**Proteins co-immunoprecipitated with endogenous USP15 from mitomycin C-treated human MV4-11 leukemia cells**

USP15 is a deubiquitinating enzyme that trims ubiquitin chains from its substrates and is required for blood stem cell maintenance and genome integrity. Endogenous USP15 was immunoprecipitated from MV4-11 acute myeloid leukemia cells and compared with a control IgG pull-down. The cells had been briefly exposed to mitomycin C, which crosslinks DNA and causes replication stress.

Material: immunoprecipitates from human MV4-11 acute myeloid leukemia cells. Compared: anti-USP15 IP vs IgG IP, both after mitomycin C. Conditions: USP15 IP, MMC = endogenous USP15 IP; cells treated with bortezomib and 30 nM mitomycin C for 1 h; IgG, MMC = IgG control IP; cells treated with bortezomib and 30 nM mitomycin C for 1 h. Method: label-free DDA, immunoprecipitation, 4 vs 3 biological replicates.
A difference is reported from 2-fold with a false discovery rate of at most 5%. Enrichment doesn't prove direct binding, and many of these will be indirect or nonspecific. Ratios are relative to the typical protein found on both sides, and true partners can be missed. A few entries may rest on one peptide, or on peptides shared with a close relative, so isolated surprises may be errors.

Of 795 proteins compared, 125 were enriched.

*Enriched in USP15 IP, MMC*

| gene name | accession | description | fold | consistent replicates |
| --- | --- | --- | --- | --- |
| USP15 | Q9Y4E8 | Ubiquitin carboxyl-terminal hydrolase 15 | 2300x | 4/4 |
| STAMBP | O95630 | STAM-binding protein | 180x | 4/4 |
| KIF15 | Q9NS87 | Kinesin-like protein KIF15 | 120x | 4/4 |
| TAF15 | Q92804 | TATA-binding protein-associated factor 2N | 88x | 4/4 |
| ALDH18A1 | P54886 | Delta-1-pyrroline-5-carboxylate synthase | 61x | 4/4 |
| CHMP4B | Q9H444 | Charged multivesicular body protein 4b | 42x | 4/4 |
| USP11 | G5E9A6 | Ubiquitin carboxyl-terminal hydrolase | 33x | 4/4 |
| SART3 | Q15020 | Spliceosome associated factor 3, U4/U6 recycling protein | 27x | 4/4 |
| DLAT | P10515 | Dihydrolipoyllysine-residue acetyltransferase component of pyruvate dehydrogenase complex, mitochondrial | 26x | 4/4 |
| CHMP1A | Q9HD42 | Charged multivesicular body protein 1a | 26x | 4/4 |
| CHMP2A | O43633 | Charged multivesicular body protein 2a | 20x | 4/4 |
| CHMP3 | Q9Y3E7 | Charged multivesicular body protein 3 | 20x | 4/4 |
| CHMP4A | Q9BY43 | Charged multivesicular body protein 4a | 16x | 4/4 |
| RBM12B | Q8IXT5 | RNA-binding protein 12B | 15x | 4/4 |
| CHMP1B | Q7LBR1 | Charged multivesicular body protein 1b | 12x | 4/4 |
| RPL35A | P18077 | Large ribosomal subunit protein eL33 | 11x | 4/4 |
| RPL7A | P62424 | Large ribosomal subunit protein eL8 | 8.9x | 4/4 |
| RPL18 | J3QQ67 | Ribosomal protein L18 | 8.8x | 4/4 |
| RPL36 | Q9Y3U8 | Large ribosomal subunit protein eL36 | 8.7x | 4/4 |
| WTAP | Q15007 | Pre-mRNA-splicing regulator WTAP | 8.7x | 4/4 |
| FUS | P35637 | RNA-binding protein FUS | 8.4x | 4/4 |
| RSL1D1 | O76021 | Ribosomal L1 domain-containing protein 1 | 8.3x | 4/4 |
| RPL7 | P18124 | Large ribosomal subunit protein uL30 | 8.3x | 4/4 |
| PPAN-P2RY11 | A0A0A6YYI3 | Protein PPAN-P2RY11 | 8.1x | 4/4 |
| A0A024R4M0 | A0A024R4M0 |  | 6.8x | 4/4 |
| RPL15 | P61313 | Large ribosomal subunit protein eL15 | 6.7x | 4/4 |
| STOM | P27105 | Stomatin | 6.5x | 4/4 |
| RPL7L1 | Q6DKI1 | Ribosomal protein uL30-like | 6.5x | 4/4 |
| RPL19 | J3QR09 | Ribosomal protein L19 | 5.9x | 4/4 |
| RPL26 | P61254 | Large ribosomal subunit protein uL24 | 5.7x | 4/4 |
| MRPS22 | G5E9W7 | Mitochondrial ribosomal protein S22 | 5.5x | 4/4 |
| SAFB | Q15424 | Scaffold attachment factor B1 | 5.5x | 4/4 |
| RPL10A | P62906 | Large ribosomal subunit protein uL1 | 5.3x | 4/4 |
| CCAR2 | Q8N163 | Cell cycle and apoptosis regulator protein 2 | 5.3x | 4/4 |
| RPL31 | P62899 | Large ribosomal subunit protein eL31 | 5.2x | 4/4 |
| RPL6 | Q02878 | Large ribosomal subunit protein eL6 | 5x | 4/4 |
| MRPS34 | C9JJ19 | Mitochondrial ribosomal protein S34 | 5x | 4/4 |
| SQSTM1 | E7EMC7 | Sequestosome 1 | 4.9x | 4/4 |
| MYO1F | O00160 | Unconventional myosin-If | 4.8x | 4/4 |
| DHX9 | Q08211 | ATP-dependent RNA helicase A | 4.8x | 4/4 |
| SAFB2 | Q14151 | Scaffold attachment factor B2 | 4.8x | 4/4 |
| RPS24 | E7ETK0 | 40S ribosomal protein S24 | 4.8x | 4/4 |
| MRPS7 | J3QLS3 | Small ribosomal subunit protein uS7m | 4.7x | 4/4 |
| MRPL11 | Q9Y3B7 | Large ribosomal subunit protein uL11m | 4.6x | 4/4 |
| RPL14 | P50914 | Large ribosomal subunit protein eL14 | 4.6x | 4/4 |
| RPS26 | P62854 | Small ribosomal subunit protein eS26 | 4.5x | 4/4 |
| SMU1 | Q2TAY7 | WD40 repeat-containing protein SMU1 | 4.4x | 4/4 |
| GTPBP4 | Q9BZE4 | GTP-binding protein 4 | 4.3x | 4/4 |
| DDX3X | A0A2R8Y5G6 | RNA helicase | 4.3x | 4/4 |
| SRSF10 | Q5JRI1 | Serine/arginine-rich splicing factor 10 | 4.2x | 4/4 |
| RPL13A | P40429 | Large ribosomal subunit protein uL13 | 4.2x | 4/4 |
| DDX21 | Q9NR30 | Nucleolar RNA helicase 2 | 4.2x | 4/4 |
| AP2M1 | A0A087WY71 | AP-2 complex subunit mu | 4.1x | 4/4 |
| RPS15 | K7ELC2 | 40S ribosomal protein S15 | 4.1x | 4/4 |
| PES1 | B5MCF9 | Pescadillo homolog | 4.1x | 4/4 |
| RPL37A | P61513 | Large ribosomal subunit protein eL43 | 4.1x | 4/4 |
| RPS13 | P62277 | Small ribosomal subunit protein uS15 | 4.1x | 4/4 |
| RTCB | Q9Y3I0 | RNA-splicing ligase RtcB homolog | 4.1x | 4/4 |
| RPL27 | P61353 | Large ribosomal subunit protein eL27 | 3.9x | 4/4 |
| NOP2 | P46087 | 28S rRNA (cytosine(4447)-C(5))-methyltransferase | 3.9x | 4/4 |
| RPS2 | P15880 | Small ribosomal subunit protein uS5 | 3.7x | 4/4 |
| RPL24 | C9JXB8 | Large ribosomal subunit protein eL24 | 3.5x | 4/4 |
| RPL18A | M0R1A7 | 60S ribosomal protein L18a | 3.4x | 4/4 |
| DDX20 | Q9UHI6 | Probable ATP-dependent RNA helicase DDX20 | 3.3x | 4/4 |
| MRPS5 | P82675 | Small ribosomal subunit protein uS5m | 3.2x | 4/4 |
| BOP1 | Q14137 | Ribosome biogenesis protein BOP1 | 3.2x | 4/4 |
| RPL28 | H0YKD8 | Large ribosomal subunit protein eL28 | 3.1x | 4/4 |
| DDX18 | Q9NVP1 | ATP-dependent RNA helicase DDX18 | 3.1x | 4/4 |
| RPS4Y1 | C9JEH7 | Ribosomal protein S4 Y-linked 1 | 3.1x | 4/4 |
| CHMP6 | Q96FZ7 | Charged multivesicular body protein 6 | 3x | 4/4 |
| MRPS16 | Q9Y3D3 | Small ribosomal subunit protein bS16m | 3x | 4/4 |
| HNRNPF | P52597 | Heterogeneous nuclear ribonucleoprotein F | 2.9x | 4/4 |
| OXCT1 | P55809 | Succinyl-CoA:3-ketoacid coenzyme A transferase 1, mitochondrial | 2.9x | 4/4 |
| FAM98B | Q52LJ0 | Protein FAM98B | 2.9x | 4/4 |
| RPS8 | Q5JR95 | Small ribosomal subunit protein eS8 | 2.8x | 4/4 |
| MRPS15 | P82914 | Small ribosomal subunit protein uS15m | 2.8x | 4/4 |
| RPL4 | P36578 | Large ribosomal subunit protein uL4 | 2.8x | 4/4 |
| RPL21 | P46778 | Large ribosomal subunit protein eL21 | 2.8x | 4/4 |
| RPL17 | A0A087WXM6 | Large ribosomal subunit protein uL22 | 2.8x | 4/4 |
| MCM5 | P33992 | DNA replication licensing factor MCM5 | 2.7x | 4/4 |
| RPL30 | P62888 | Large ribosomal subunit protein eL30 | 2.7x | 4/4 |
| RPL32 | D3YTB1 | Ribosomal protein L32 | 2.6x | 4/4 |
| RPS3A | P61247 | Small ribosomal subunit protein eS1 | 2.6x | 4/4 |
| RPL10 | F8W7C6 | Ribosomal protein L10 | 2.6x | 4/4 |
| COPA | P53621 | Coatomer subunit alpha | 2.6x | 4/4 |
| NDUFA10 | A0A087WXC5 | NADH dehydrogenase [ubiquinone] 1 alpha subcomplex subunit 10, mitochondrial | 2.6x | 4/4 |
| RPL22 | K7ERI7 | Large ribosomal subunit protein eL22 | 2.6x | 4/4 |
| SMARCA5 | O60264 | SWI/SNF-related matrix-associated actin-dependent regulator of chromatin subfamily A member 5 | 2.6x | 4/4 |
| RANBP2 | P49792 | E3 SUMO-protein ligase RanBP2 | 2.5x | 4/4 |
| PTGES3 | A0A087WYT3 | Prostaglandin E synthase 3 | 2.5x | 4/4 |
| DDX1 | Q92499 | ATP-dependent RNA helicase DDX1 | 2.5x | 4/4 |
| RPS14 | A0A2R8Y811 | Small ribosomal subunit protein uS11 | 2.4x | 4/4 |
| PTCD3 | Q96EY7 | Small ribosomal subunit protein mS39 | 2.4x | 4/4 |
| ARHGAP4 | P98171 | Rho GTPase-activating protein 4 | 2.4x | 4/4 |
| RPS4X | P62701 | Small ribosomal subunit protein eS4, X isoform | 2.4x | 4/4 |
| RPL3 | P39023 | Large ribosomal subunit protein uL3 | 2.4x | 4/4 |
| RPL9 | P32969 | Large ribosomal subunit protein uL6 | 2.4x | 4/4 |
| ACSL4 | O60488 | Long-chain-fatty-acid--CoA ligase 4 | 2.4x | 4/4 |
| MYBBP1A | Q9BQG0 | Myb-binding protein 1A | 2.3x | 2/2 |
| A0A087WVC1 | A0A087WVC1 |  | 2.3x | 4/4 |
| RRP1 | P56182 | Ribosomal RNA processing protein 1 homolog A | 2.3x | 3/3 |
| ARPC1B | O15143 | Actin-related protein 2/3 complex subunit 1B | 2.2x | 4/4 |
| FXR1 | B4DXZ6 | FMR1 autosomal homolog 1 | 2.2x | 4/4 |
| PPP1CA | P62136 | Serine/threonine-protein phosphatase PP1-alpha catalytic subunit | 2.2x | 4/4 |
| ILF3 | Q12906 | Interleukin enhancer-binding factor 3 | 2.2x | 4/4 |
| KPNA1 | C9JYI4 | Karyopherin subunit alpha 1 | 2.2x | 4/4 |
| SRP68 | Q9UHB9 | Signal recognition particle subunit SRP68 | 2.2x | 4/4 |
| HNRNPH2 | P55795 | Heterogeneous nuclear ribonucleoprotein H2 | 2.2x | 4/4 |
| PRKCD | Q05655 | Protein kinase C delta type | 2.2x | 4/4 |
| TIAL1 | Q01085 | Nucleolysin TIAR | 2.1x | 4/4 |
| IKZF1 | A0A0A0MRA0 | IKAROS family zinc finger 1 | 2.1x | 4/4 |
| EIF2A | Q9BY44 | Eukaryotic translation initiation factor 2A | 2.1x | 4/4 |
| DDX5 | J3KTA4 | Probable ATP-dependent RNA helicase DDX5 | 2x | 4/4 |
| EXOSC1 | B1AMU3 | Exosome complex component CSL4 | 2x | 4/4 |
| PDHA1 | P08559 | Pyruvate dehydrogenase E1 component subunit alpha, somatic form, mitochondrial | 2x | 4/4 |
| HNRNPH1 | G8JLB6 | Heterogeneous nuclear ribonucleoprotein H1 | 2x | 4/4 |

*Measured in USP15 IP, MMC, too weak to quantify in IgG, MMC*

| gene or accession | accession | protein name | replicates detected |
| --- | --- | --- | --- |
| GLUL | P15104 | Glutamine synthetase | 4/4 |
| USP4 | Q13107 | Ubiquitin carboxyl-terminal hydrolase 4 | 4/4 |
| A0A1W2PRV5 | A0A1W2PRV5 |  | 4/4 |
| MCOLN1 | Q9GZU1 | Mucolipin-1 | 4/4 |
| HECTD1 | A0A087X2H1 | E3 ubiquitin-protein ligase | 4/4 |
| MIB1 | Q86YT6 | E3 ubiquitin-protein ligase MIB1 | 4/4 |
| ZNF326 | Q5BKZ1 | DBIRD complex subunit ZNF326 | 4/4 |
| F5GYT8 | F5GYT8 |  | 4/4 |
| A0A0A0MRF9 | A0A0A0MRF9 |  | 4/4 |

Several ESCRT-III subunits (CHMP1A, CHMP1B, CHMP2A, CHMP3, CHMP4A, CHMP4B) are enriched together with the ESCRT-associated deubiquitinase STAMBP and the USP15 relatives USP11 and USP4. The DNA repair-linked RNA-binding proteins FUS and TAF15 are also enriched. The control IgG pull-downs differed considerably in how much background they captured, so enrichment values for weaker hits should be read with caution.